Title: 5-HETE

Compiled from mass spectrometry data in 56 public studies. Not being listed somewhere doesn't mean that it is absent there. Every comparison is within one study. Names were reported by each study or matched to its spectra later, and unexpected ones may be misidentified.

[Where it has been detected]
• blood plasma (Homo sapiens) [13 studies]
• blood serum (Homo sapiens) [4 studies]
• blood serum (Mus musculus) [4 studies]
• blood plasma (Mus musculus) [3 studies]
• blood plasma (Rattus norvegicus) [3 studies]
• skeletal muscle (Bos taurus) [2 studies]
• liver (Homo sapiens) [2 studies]
• feces (Homo sapiens) [2 studies]
• cecal contents (Mus musculus) [2 studies]
• lung (Mus musculus) [2 studies]
• corpus luteum (Bos taurus) [1 study]
• umbilical cord blood plasma (Homo sapiens) [1 study]
• colon mucosa (Homo sapiens) [1 study]
• blood (Homo sapiens) [1 study]
• bronchoalveolar lavage fluid (Macaca mulatta) [1 study]
• blood plasma (Macaca mulatta) [1 study]
• left lung (Macaca mulatta) [1 study]
• right lung (Macaca mulatta) [1 study]
• trachea (Macaca mulatta) [1 study]
• heart (Mus musculus) [1 study]
• RAW264.7 cells (Mus musculus) [1 study]
• brain (Mus musculus) [1 study]
• hindbrain (Mus musculus) [1 study]
• adipose tissue (Mus musculus) [1 study]
• C10 cells (Mus musculus) [1 study]
• hippocampus (Mus musculus) [1 study]
• hypothalamus (Mus musculus) [1 study]
• medulla (Mus musculus) [1 study]
• midbrain (Mus musculus) [1 study]
• olfactory bulb (Mus musculus) [1 study]
• pons (Mus musculus) [1 study]
• thalamus (Mus musculus) [1 study]
• basal ganglia (Mus musculus) [1 study]
• liver (Mus musculus) [1 study]
• spleen (Mus musculus) [1 study]
• proximal small intestine contents (Mus musculus) [1 study]
• mid small intestine contents (Mus musculus) [1 study]
• distal small intestine contents (Mus musculus) [1 study]
• colon contents (Mus musculus) [1 study]
• blood plasma (Ovis aries) [1 study]
• adipose tissue (Ovis aries) [1 study]
• hippocampus (Rattus norvegicus) [1 study]
• right ventricle (Rattus norvegicus) [1 study]
• colon (Rattus norvegicus) [1 study]
• white adipose tissue (Rattus norvegicus) [1 study]
• feces (microbial community with Homo sapiens) [1 study]
• stool culture (microbial community) [1 study]

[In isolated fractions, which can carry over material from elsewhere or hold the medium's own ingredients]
• dermal fibroblasts, culture medium (Mus musculus) [1 study]
• bone marrow-derived macrophages, culture medium (Mus musculus) [1 study]

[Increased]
• NAFLD vs healthy control [blood plasma of adult humans]: 2.4-fold (n=18)
• immediately after 90-minute run vs before run [plasma of young adult volunteers]: 2.1-fold (n=19)
• 60 min after 90-minute run vs before run [plasma of young adult volunteers]: 1.5-fold (n=19)
• trisomy 21 vs euploid controls [blood plasma from people with Down syndrome vs blood plasma from people without Down syndrome]: 1.9-fold (n=103)
• immediately after race walking vs before exercise [serum of male student race walkers]: 2-fold (n=19)
• 50 nM pyrrophenone vs untreated, wild type [culture medium of primary dermal fibroblasts from mice]: 2.2-fold (n=3)
• wild-type cPLA2α virus vs CMV control virus, in cPLA2α knockout [culture medium of primary dermal fibroblasts from mice]: 2.6-fold (n=3)
• knock-in mutant cPLA2α virus vs CMV control virus, in cPLA2α knockout [culture medium of primary dermal fibroblasts from mice]: 6.3-fold (n=3)
• tx-j Atp7b mutant (Wilson disease model) vs C3H control [liver of 16-week-old C3H mice]: 1.7-fold (n=12)
• high cholesterol/high fat diet vs normal diet, both wild type [thioglycollate-elicited peritoneal macrophages of male mice]: 2.3-fold (n=9)

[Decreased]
• high-dose TP-252 plus naproxen vs control diet [blood plasma of male F344 Pirc rats]: 3.2-fold (n=7)
• after meal vs before meal, control low-fat diet [blood plasma of rats fed a low-fat control diet]: 3.9-fold (n=10)
• metronidazole vs placebo, both on high-fat diet [cecal contents of 129S1/SvImJ mice]: 4.7-fold (n=4)
• vancomycin vs placebo, both on high-fat diet [cecal contents of 129S1/SvImJ mice]: 4.2-fold (n=4)
• metronidazole vs placebo, both on high-fat diet [cecal contents of 129S6/SvEvTac mice]: 2.8-fold (n=4)
• metronidazole vs placebo, both on high-fat diet [cecal contents of C57BL/6J mice]: 5.1-fold (n=4)
• EPA-FFA vs control diet [tumor-adjacent normal colon of male F344 Pirc rats]: 5.6-fold (n=7)
• low-dose TP-252 vs control diet [tumor-adjacent normal colon of male F344 Pirc rats]: 3.4-fold (n=7)
• high-dose TP-252 vs control diet [tumor-adjacent normal colon of male F344 Pirc rats]: 2.9-fold (n=7)
• high-dose TP-252 plus naproxen vs control diet [tumor-adjacent normal colon of male F344 Pirc rats]: 4.7-fold (n=7)
• age 24 months vs birth [feces of infants and young children]: 4.6-fold (n=40)
• high cholesterol/high fat diet vs normal diet, both Ldlr knockout [thioglycollate-elicited peritoneal macrophages of male mice]: 1.7-fold (n=9)
• Ldlr knockout vs wild type, both on high cholesterol/high fat diet [thioglycollate-elicited peritoneal macrophages of male mice]: 3.1-fold (n=9)